## Yersinia pestis Haemin storage system, HmsH protein (hmsH) [Q56939]

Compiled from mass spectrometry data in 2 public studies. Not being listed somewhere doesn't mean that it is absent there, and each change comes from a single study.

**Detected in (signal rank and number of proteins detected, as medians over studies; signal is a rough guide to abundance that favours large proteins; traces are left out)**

  flea proventriculus (Yersinia pestis with Xenopsylla cheopis): #130 of 1300 (1 study)
  cultured cells: #360 of 1600 (1 study)

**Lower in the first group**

  Yersinia pestis KIM10+ grown in LB broth at 21 °C to mid-exponential phase; hdfR deletion vs wild type, grown at 21 °C: 2.8x (n=5)